Dnajc25 (DnaJ homolog subfamily C member 25), Mus musculus

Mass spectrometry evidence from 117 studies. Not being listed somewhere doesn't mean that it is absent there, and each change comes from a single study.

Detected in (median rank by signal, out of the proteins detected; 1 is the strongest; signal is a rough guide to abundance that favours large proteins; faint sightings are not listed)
* pelvis — #360 of 6100 (1 study)
* forearm bone — #550 of 6400 (1 study)
* small intestine — #540 of 5200 (1 study)
* large intestine — #1100 of 7300 (1 study)
* gonadal adipose tissue — #1200 of 6400 (1 study)
* bone marrow — #1400 of 6200 (1 study)
* soleus muscle — #1300 of 5000 (3 studies, 990 to 3200)
* skeletal muscle — #1600 of 3600 (3 studies, 850 to 3700)
* diaphragm — #2100 of 6100 (1 study)
* femur — #2100 of 6200 (1 study)
* pancreas — #2400 of 7400 (2 studies, 1800 to 3000)
* fibroblasts — #2500 of 7900 (1 study)
* NIH-3T3 cells — #2000 of 4900 (3 studies, 1900 to 2400)
* hepatocytes — #2700 of 7100 (2 studies, 2300 to 3000)
* calvarial osteoblasts — #2300 of 4800 (1 study)
* Paneth cells (Mus musculus with Salmonella enterica) — #2300 of 4600 (1 study)
* stomach — #3000 of 7700 (2 studies, 1100 to 4800)
* submandibular gland — #2100 of 3900 (1 study)
* Paneth cells — #2300 of 4600 (1 study)
* liver — #2700 of 5800 (42 studies, middle half 2100 to 3300)
* brown adipose tissue — #3200 of 7900 (1 study)
* embryonic fibroblasts — #2900 of 6600 (12 studies, middle half 2200 to 3700)
* visceral adipose tissue — #3400 of 8700 (1 study)
* pericytes — #2600 of 5000 (1 study)
* tenocytes — #2900 of 6200 (1 study)
* bone marrow inflammatory monocytes — #3000 of 6700 (1 study)
* IMG microglial cells — #3200 of 7800 (2 studies, 990 to 5500)
* subcutaneous adipose tissue — #3500 of 8700 (1 study)
* cultured microglia — #3100 of 7000 (1 study)
* primary myoblasts — #2400 of 4100 (1 study)
* cardiomyocytes — #2900 of 5800 (2 studies, 2600 to 3200)
* thoracic aorta — #3400 of 7900 (1 study)
* spleen — #3400 of 7800 (2 studies, 1400 to 5500)
* subcutaneous white adipose tissue — #3300 of 7100 (2 studies, 1100 to 5500)
* cortical astrocytes — #3200 of 6500 (1 study)
* heart left ventricle — #2800 of 5000 (1 study)
* colon epithelial cells — #3200 of 6200 (2 studies, 2900 to 3400)
* hepatoma cells — #3900 of 8600 (1 study)
* sublingual gland — #2600 of 3900 (1 study)
* muscle stem cells — #3300 of 5900 (2 studies, 2600 to 4000)
* podocytes — #3700 of 7400 (1 study)
* gastric epithelial cells — #2900 of 4400 (1 study)
* peritoneal macrophages — #3700 of 6800 (1 study)
* lung — #4200 of 8400 (3 studies, 1000 to 5100)
* spinal cord macrophages — #4300 of 8400 (1 study)
* heart — #3500 of 5300 (4 studies, 1200 to 4400)
* epididymal white adipose tissue — #3700 of 5900 (2 studies, 2900 to 4500)
* N9 microglia — #3900 of 6300 (1 study)
* colon epithelium (Mus musculus with Citrobacter rodentium) — #3900 of 6300 (1 study)
* microglia — #4200 of 7200 (2 studies, 4000 to 4300)
* BV-2 cells — #4500 of 8100 (1 study)
* gonadal white adipocytes — #4400 of 7600 (1 study)
* skin fibroblasts — #3700 of 5400 (1 study)
* E0771 cells — #3900 of 6000 (1 study)
* NSC-34 cells — #4000 of 6300 (1 study)
* ovary — #4000 of 5900 (1 study)
* ML-1 cells — #4400 of 7000 (1 study)
* liver sinusoidal endothelial cells — #4200 of 6500 (1 study)
* lung fibroblasts — #4600 of 7100 (1 study)
* testis — #5000 of 8500 (2 studies, 4700 to 5300)
* adipose tissue — #4400 of 6500 (1 study)
* splenic red pulp macrophages — #4500 of 6400 (1 study)
* colon — #5600 of 9400 (2 studies, 5000 to 6100)
* anterior presomitic mesoderm — #5100 of 7500 (1 study)
* spinal cord stem cell cultures — #5200 of 7700 (1 study)
* somites — #5200 of 7500 (1 study)
* bone marrow-derived macrophages — #5400 of 7800 (1 study)
* blood progenitor cells — #5700 of 8300 (1 study)

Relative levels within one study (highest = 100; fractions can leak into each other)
* cultured microglia 100, BV-2 cells 43, microglia 42
* liver 100, kidney 42, brain 36
* small intestine 100, lung 67, subcutaneous white adipose tissue 66, brain 64, down to liver 32

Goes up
* CD3/CD28 stimulation for 48 h vs not stimulated, Foxk1 knockout [CD8+ T cells from wild-type mice]: 2× (n=4)
* Elp3 knockout vs control, both DMSO [mouse EPP2 pancreatic cancer cells with doxycycline-induced Cas9]: 1.6× (n=5)
* Elp3 knockout vs control, both with 50 nM rapamycin [mouse EPP2 pancreatic cancer cells with doxycycline-induced Cas9]: 1.5× (n=5)
* osmotic stress (sucrose 450 mosm/L, 24 h) vs control medium, both Bpgm knockdown [mouse embryonic fibroblast (MEF) cells]: 2.1× (n=5)
* cycloheximide vs control [mouse NIH/3T3 fibroblasts]: 1.5× (n=4)

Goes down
* rapamycin vs no rapamycin, both with anti-IgM + anti-CD40 + IL-4 [primary B cells from mouse lymph nodes, activated in culture]: quantified only in IgM+CD40+IL-4 (n=3)
* TLR9 ligand added vs none, in wild-type B cells stimulated with anti-IgM and anti-CD40 [splenic CD23+ B cells from mice, purified and stimulated in vitro]: 1.7× (n=4)
* TLR9 ligand added vs none, in Rock1 knockout B cells stimulated with anti-IgM and anti-CD40 [splenic CD23+ B cells from mice, purified and stimulated in vitro]: 1.5× (n=4)
* Emc3 knockout vs floxed control [brown adipose tissue of mice]: 3× (n=3)
* DSS colitis day 80 vs healthy [decellularized extracellular matrix of colon from mice]: 3.1× (n=5)
* day 3 vs day 0 of reprogramming, wild-type [mouse embryonic fibroblasts and early iPSC colonies during reprogramming with Yamanaka factors]: 2.6× (n=3)
* day 3 vs day 0 of reprogramming, CYLD-deficient [mouse embryonic fibroblasts and early iPSC colonies during reprogramming with Yamanaka factors]: 2.1× (n=3)
* liver-specific Lonp1 knockout vs wild type [liver of mice]: 2.2× (n=3)
* day 3 vs day 1 after plating, Erk1 R84H [NIH3T3 mouse fibroblast stable clones expressing human Erk1]: 1.6× (n=3)
* Mov10l1 conditional knockout vs littermate control [testes of adult mice]: 3.9× (n=5)

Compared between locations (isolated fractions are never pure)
* liver vs brain [Mus musculus]: 2.7× higher (n=2)

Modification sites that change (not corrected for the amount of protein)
* S292 phosphorylation (A2ALW5): human ULK1 re-expression vs vector control, both starved in HBSS [ULK1/ULK2 double knockout mouse embryonic fibroblasts]: 7.1× higher (n=5)
* T353 phosphorylation (A2ALW5): day 3 vs day 1 after plating, Erk1 R84H [mouse NIH3T3 cell clones stably expressing human Erk1]: 3.9× lower (n=3)